Neuropilin-2 (NRP2) in Homo sapiens [O60462] (entries 1 to 215 of 430)

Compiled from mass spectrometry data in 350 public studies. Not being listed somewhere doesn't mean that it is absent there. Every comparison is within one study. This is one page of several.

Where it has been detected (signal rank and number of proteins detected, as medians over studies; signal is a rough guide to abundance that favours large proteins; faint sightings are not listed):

- U251 cells [rank 440 of 5400 (3 studies, 360 to 560)]
- DKFZ-BT40 cells [rank 760 of 5600 (1 study)]
- WM239A cells [rank 880 of 7200 (1 study)]
- amniotic fluid [rank 480 of 1700 (2 studies, 400 to 570)]
- astrocytes (Homo sapiens with Human immunodeficiency virus 1 with Severe acute respiratory syndrome coronavirus 2) [rank 870 of 5600 (1 study)]
- COR-L24 cells [rank 1100 of 8500 (1 study)]
- astrocytes (Homo sapiens with Severe acute respiratory syndrome coronavirus 2) [rank 940 of 5600 (1 study)]
- BT40 cells [rank 890 of 4600 (1 study)]
- blood serum [rank 310 of 520 (1 study)]
- cortical organoids [rank 1100 of 5500 (2 studies, 950 to 1200)]
- cardiac endothelial cells [rank 1500 of 8400 (1 study)]
- iPSC-derived cardiac cells [rank 1400 of 6800 (1 study)]
- bronchoalveolar lavage fluid [rank 750 of 1800 (1 study)]
- iPSC-derived cortical neurons [rank 1300 of 5500 (2 studies, 830 to 1800)]
- lung microvascular endothelial cells [rank 1200 of 4600 (1 study)]
- blood plasma [rank 520 of 840 (5 studies, 140 to 810)]
- kidney endothelial cells [rank 1700 of 8500 (1 study)]
- lentoid bodies [rank 1700 of 8700 (1 study)]
- HFE145 cells [rank 890 of 2400 (1 study)]
- CHLA-266 cells [rank 970 of 2700 (1 study)]
- lung endothelial cells [rank 1700 of 8500 (1 study)]
- cerebrospinal fluid [rank 660 of 1200 (8 studies, middle half 530 to 760)]
- endothelial cells [rank 1300 of 4300 (1 study)]
- DKFZ-BT66 cells [rank 1500 of 5700 (1 study)]
- brain microvascular endothelial cells [rank 1400 of 4900 (5 studies, 1000 to 4300)]
- liver endothelial cells [rank 1900 of 8400 (1 study)]
- A-498 cells [rank 1500 of 5300 (2 studies, 1100 to 1900)]
- pancreatic β-like cell spheroids [rank 1000 of 2400 (1 study)]
- MelJuSo cells [rank 1800 of 6700 (1 study)]
- blood outgrowth endothelial cells [rank 2000 of 8300 (1 study)]
- CA1 region of hippocampus [rank 1700 of 5300 (1 study)]
- IMR-90 cells [rank 2000 of 7500 (1 study)]
- BT-549 cells [rank 2000 of 7500 (1 study)]
- A549 cells (Homo sapiens with Human adenovirus C serotype 5) [rank 1800 of 5600 (1 study)]
- monocyte-derived macrophages [rank 1800 of 5000 (6 studies, 720 to 2500)]
- midbrain organoids [rank 2000 of 6300 (1 study)]
- astrocytes [rank 1800 of 4800 (2 studies, 780 to 2700)]
- HPAC cells [rank 2000 of 6100 (1 study)]
- patient-derived glioblastoma cells [rank 1700 of 4100 (1 study)]
- embryoid bodies [rank 2300 of 7200 (1 study)]
- skull bone marrow [rank 1800 of 4300 (1 study)]
- Mast97 cells [rank 2500 of 8700 (1 study)]
- dermal lymphatic endothelial cells [rank 1900 of 4600 (1 study)]
- internal thoracic artery endothelial cells [rank 1500 of 3000 (1 study)]
- iPSC-derived cardioids [rank 1900 of 4600 (1 study)]
- SaOS-2 cells [rank 2000 of 5400 (2 studies, 1900 to 2200)]
- endothelial colony forming cells [rank 2600 of 8300 (1 study)]
- coronary artery endothelial cells [rank 1600 of 3100 (1 study)]
- aortic endothelial cells [rank 2300 of 6100 (2 studies, 1700 to 2800)]
- glioblastoma cells [rank 2300 of 6400 (3 studies, 1800 to 6600)]
- brain endothelial cells [rank 2700 of 8500 (1 study)]
- iPSC-derived astrocytes (Homo sapiens with JC polyomavirus) [rank 2600 of 7600 (1 study)]
- mature monocyte-derived dendritic cells [rank 1800 of 3800 (1 study)]
- SCaBER cells [rank 2200 of 5400 (1 study)]
- embryonic stem cells [rank 2900 of 9300 (2 studies, 2900 to 3000)]
- HUVEC [rank 2600 of 7500 (4 studies, 1700 to 5800)]
- U-87 MG cells [rank 2700 of 7900 (2 studies, 1700 to 3700)]
- iPSC-derived astrocytes [rank 2500 of 6800 (4 studies, 1100 to 3000)]
- HPNE cells [rank 2200 of 4900 (1 study)]
- prefrontal cortex [rank 2800 of 8500 (1 study)]
- iPSC-derived cardiomyocytes [rank 2500 of 6400 (4 studies, 1100 to 4300)]
- iPSC-derived neural cells [rank 2800 of 8300 (1 study)]
- SK-MEL-28 cells [rank 2600 of 7000 (2 studies, 1900 to 3400)]
- proximal tubular epithelial cells [rank 2500 of 6400 (1 study)]
- melanoma [rank 2700 of 7400 (2 studies, 1200 to 4300)]
- diffuse intrinsic pontine glioma cells [rank 2000 of 4100 (1 study)]
- skull [rank 1800 of 3300 (1 study)]
- stem cell-derived cardiomyocyte aggregates [rank 2000 of 4000 (1 study)]
- SW1990 cells [rank 2700 of 7000 (1 study)]
- glioma stem cells [rank 2400 of 5300 (2 studies, 1600 to 3200)]
- Hep3B2.1-7 cells [rank 2600 of 6600 (1 study)]
- UPMM3 cells [rank 1900 of 3200 (1 study)]
- VM-Cub-1 cells [rank 1600 of 2400 (1 study)]
- SNU-423 cells [rank 2700 of 6600 (1 study)]
- iPSC-derived podocytes [rank 2000 of 3400 (1 study)]
- mesenchymal stem cells [rank 2800 of 6800 (1 study)]
- meninges [rank 1900 of 3100 (1 study)]
- HaCaT cells [rank 2800 of 6600 (1 study)]
- adrenal gland [rank 2800 of 6900 (2 studies, 2600 to 3000)]
- dermal microvascular endothelial cells [rank 2800 of 6500 (1 study)]
- monocyte-derived mature dendritic cells [rank 2100 of 3900 (1 study)]
- MDA-MB-231 cells [rank 2600 of 5600 (4 studies, 2500 to 4200)]
- glioblastoma stem cells [rank 2000 of 3400 (1 study)]
- colon submucosa/wall [rank 1900 of 3000 (1 study)]
- granulosa cells [rank 2700 of 5700 (1 study)]
- EA.hy926 cells [rank 3100 of 7900 (2 studies, 2700 to 3600)]
- fibroblasts (Homo sapiens with Murine respirovirus) [rank 3000 of 7300 (1 study)]
- fibroblasts [rank 3000 of 7300 (1 study)]
- perirhinal cortex [rank 2500 of 4900 (1 study)]
- iPSC-derived macrophages [rank 2600 of 5300 (3 studies, 1800 to 3100)]
- hippocampal graft (Homo sapiens with Mus musculus) [rank 3100 of 7600 (1 study)]
- foreskin fibroblasts [rank 3100 of 7200 (1 study)]
- hippocampus [rank 2500 of 4800 (3 studies, 1800 to 2900)]
- HT-1080 cells [rank 3300 of 8200 (1 study)]
- UPMM2 cells [rank 2000 of 3000 (1 study)]
- retinal pigment epithelium [rank 3100 of 7100 (1 study)]
- liver metastasis [rank 3100 of 7000 (1 study)]
- carotid atherosclerotic plaque [rank 2500 of 4400 (1 study)]
- pelvis bone marrow [rank 2800 of 5500 (1 study)]
- A549-hACE2 cells (Homo sapiens with Severe acute respiratory syndrome coronavirus 2) [rank 3100 of 6700 (1 study)]
- placenta barrier model [rank 3200 of 7000 (1 study)]
- dermal fibroblasts [rank 2900 of 5800 (2 studies, 2200 to 3600)]
- OMM2.3 cells [rank 2200 of 3300 (1 study)]
- A549-hACE2 cells [rank 3200 of 6700 (1 study)]
- differentiated neural progenitor cells [rank 3000 of 5900 (1 study)]
- A549 cells (Homo sapiens with Influenza A virus) [rank 3600 of 8600 (3 studies, 2600 to 5300)]
- umbilical vein endothelial cells [rank 3000 of 5900 (3 studies, 2200 to 3400)]
- subcutaneous adipose tissue [rank 2500 of 3900 (1 study)]
- 2-cell embryo [rank 3100 of 6100 (1 study)]
- vertebra bone marrow [rank 3000 of 5400 (1 study)]
- DAOY cells [rank 3100 of 5900 (2 studies, 1800 to 4500)]
- lung [rank 3800 of 8800 (3 studies, 3700 to 5700)]
- cerebral organoids [rank 3400 of 6800 (5 studies, 2500 to 4200)]
- GSC456 glioblastoma stem cells [rank 3400 of 7000 (1 study)]
- pleura [rank 3100 of 5500 (1 study)]
- dentate gyrus [rank 2900 of 4900 (1 study)]
- osteosarcoma cells [rank 3500 of 7100 (1 study)]
- liver sinusoidal endothelial cells [rank 3500 of 6800 (1 study)]
- RPTEC/TERT1 cells [rank 2700 of 4000 (1 study)]
- HFFF-TERT fibroblasts (Homo sapiens with Human betaherpesvirus 5) [rank 3300 of 6200 (1 study)]
- frontal cortex [rank 2700 of 4100 (1 study)]
- iPSC-derived dopaminergic neurons [rank 4000 of 8800 (1 study)]
- choroid plexus organoids [rank 3400 of 6300 (1 study)]
- microglia [rank 3700 of 7200 (1 study)]
- A549-ACE2 cells (Homo sapiens with Severe acute respiratory syndrome coronavirus 2) [rank 3300 of 6000 (2 studies, 3200 to 3500)]
- high-grade glioma [rank 2900 of 4600 (1 study)]
- tumor [rank 3400 of 6200 (1 study)]
- A549-ACE2 cells [rank 3400 of 6000 (2 studies, 3000 to 3700)]
- hepatocytes [rank 3100 of 5100 (1 study)]
- temporal cortex [rank 3200 of 5300 (1 study)]
- bile duct [rank 3000 of 4600 (1 study)]
- SK-MEL-2 cells [rank 3600 of 6600 (1 study)]
- K029A cells [rank 3600 of 6600 (1 study)]
- breast tumor [rank 3600 of 6700 (1 study)]
- N/TERT-1 keratinocytes [rank 3700 of 6900 (1 study)]
- SK-N-BE(2) cells [rank 3600 of 6600 (2 studies, 3500 to 3700)]
- A549 cells [rank 3700 of 6900 (16 studies, middle half 3000 to 4600)]
- RC-K8 cells [rank 4000 of 7800 (1 study)]
- germinal vesicle oocytes [rank 3500 of 6000 (1 study)]
- HaCaT cells (Homo sapiens with Human alphaherpesvirus 1) [rank 3600 of 6600 (1 study)]
- mesangial cells [rank 3700 of 6800 (1 study)]
- A549-ACE2 cells (Homo sapiens with Severe acute respiratory syndrome-related coronavirus) [rank 3400 of 5700 (1 study)]
- neural progenitor cells [rank 4000 of 7500 (2 studies, 3600 to 4300)]
- A549 cells (Homo sapiens with Simian adenovirus Y25 with Severe acute respiratory syndrome coronavirus 2) [rank 3700 of 6400 (1 study)]
- H4 cells [rank 3300 of 5100 (1 study)]
- induced pluripotent stem cells [rank 4100 of 7800 (6 studies, 2600 to 6100)]
- MRC-5 cells [rank 3600 of 5900 (1 study)]
- A375 cells [rank 3800 of 6500 (4 studies, 2200 to 5800)]
- lung tumor [rank 3600 of 5900 (2 studies, 3200 to 4100)]
- TIG-3 cells [rank 3800 of 6700 (1 study)]
- MRC-5 cells (Homo sapiens with Simian adenovirus Y25 with Severe acute respiratory syndrome coronavirus 2) [rank 3600 of 5900 (1 study)]
- MAST109 cells [rank 4500 of 8700 (1 study)]
- A549 cells (Homo sapiens with Influenza B virus) [rank 3500 of 5300 (1 study)]
- iPSC-derived myoblasts [rank 3700 of 5700 (1 study)]
- induced neurons [rank 4200 of 7600 (3 studies, 1600 to 4300)]
- thoracic aorta [rank 4100 of 6800 (1 study)]
- CD4+CCR6+ T cells [rank 3500 of 5000 (1 study)]
- synovial membrane [rank 4100 of 7000 (1 study)]
- iPSC-derived endothelial cells [rank 4100 of 6700 (1 study)]
- cerebral cortex [rank 3800 of 5600 (3 studies, 2600 to 4200)]
- metastatic pancreatic ductal adenocarcinoma tumor [rank 4200 of 7000 (1 study)]
- pericytes (Homo sapiens with Human immunodeficiency virus 1 with Severe acute respiratory syndrome coronavirus 2) [rank 4100 of 6500 (1 study)]
- white matter [rank 4200 of 6900 (1 study)]
- pancreas [rank 4100 of 6400 (1 study)]
- KCNR cells [rank 4800 of 8700 (1 study)]
- cancer-associated fibroblasts [rank 4100 of 6400 (1 study)]
- pancreatic tumor [rank 4700 of 8200 (2 studies, 3600 to 5800)]
- SW480 cells [rank 4500 of 7400 (4 studies, 3900 to 5400)]
- pericytes (Homo sapiens with Severe acute respiratory syndrome coronavirus 2) [rank 4200 of 6500 (1 study)]
- osteoblasts [rank 4400 of 7100 (1 study)]
- MCF10A cells [rank 4500 of 7400 (3 studies, 4400 to 5700)]
- cholangiocytes [rank 4600 of 7500 (1 study)]
- pericytes [rank 4300 of 6500 (1 study)]
- iPSC-derived neurons [rank 4700 of 7500 (2 studies, 3800 to 5500)]
- renal proximal tubular epithelial cells (Homo sapiens with BK polyomavirus) [rank 4700 of 7500 (1 study)]
- SW620 cells [rank 4700 of 7300 (2 studies, 4100 to 5200)]
- renal proximal tubular epithelial cells [rank 4800 of 7500 (1 study)]
- LX-2 cells [rank 4700 of 7300 (2 studies, 4600 to 4900)]
- hepatic stellate cells [rank 4500 of 6400 (1 study)]
- Huh7 cells [rank 5700 of 10000 (2 studies, 5300 to 6200)]
- SU.86.86 cells [rank 5100 of 7900 (1 study)]
- KYSE-270 cells [rank 5200 of 8300 (1 study)]
- bone marrow mesenchymal stem cells [rank 4900 of 7100 (1 study)]
- articular chondrocytes [rank 4900 of 7200 (1 study)]
- CD4+ T cells [rank 5100 of 7700 (1 study)]
- ovarian tumor [rank 5100 of 7700 (2 studies, 4300 to 6000)]
- head and neck squamous cell carcinoma tumor [rank 5700 of 9200 (1 study)]
- HEK293 cells [rank 5600 of 8700 (1 study)]
- NCI-H660 cells [rank 5800 of 9500 (1 study)]
- LS1034 cells [rank 5400 of 7900 (1 study)]
- medulloblastoma [rank 5700 of 8200 (1 study)]
- medulloblastoma tumor [rank 5700 of 8300 (1 study)]
- kidney tubular epithelial cells [rank 6100 of 9200 (1 study)]
- Merkel cell carcinoma xenograft tumor (Homo sapiens with Mus musculus) [rank 6600 of 11000 (1 study)]
- SH-SY5Y cells [rank 6200 of 9000 (2 studies, 5900 to 6500)]
- MDA-MB-468 cells [rank 7200 of 11000 (1 study)]
- colorectal tumor [rank 7000 of 10000 (1 study)]
- LS180 cells [rank 7400 of 11000 (1 study)]

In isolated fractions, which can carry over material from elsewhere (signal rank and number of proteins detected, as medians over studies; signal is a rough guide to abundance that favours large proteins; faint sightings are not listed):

- fibroblasts, culture medium [rank 34 of 1300 (1 study)]
- HaCaT cells, cell surface [rank 48 of 1100 (1 study)]
- pancreatic stellate cells, cell surface [rank 91 of 1800 (1 study)]
- HFFF-TERT fibroblasts, cell surface [rank 130 of 1900 (2 studies, 91 to 170)]
- BJAB cells, cell surface [rank 120 of 940 (1 study)]
- A549 cells, early endosomes (Homo sapiens with Influenza A virus) [rank 380 of 7400 (1 study)]
- HF-TERT fibroblasts, cell surface (Homo sapiens with human cytomegalovirus) [rank 180 of 1700 (1 study)]
- glioblastoma cells, culture medium [rank 230 of 2300 (1 study)]
- endometrial stromal cells, culture medium [rank 120 of 620 (1 study)]
- SUIT-2 cells, culture medium [rank 250 of 1900 (1 study)]
- T128 cells, cell surface [rank 310 of 2800 (1 study)]
- Capan-2 cells, culture medium [rank 150 of 560 (1 study)]
- iPSC-derived astrocytes, extracellular vesicles [rank 380 of 3600 (1 study)]
- A549 cells, culture medium [rank 350 of 2900 (2 studies, 170 to 540)]
- bronchial epithelial cells, mucus [rank 430 of 4000 (1 study)]
- AsPC-1 cells, culture medium [rank 250 of 1300 (1 study)]
- RS4;11 cells, cell surface [rank 370 of 2600 (1 study)]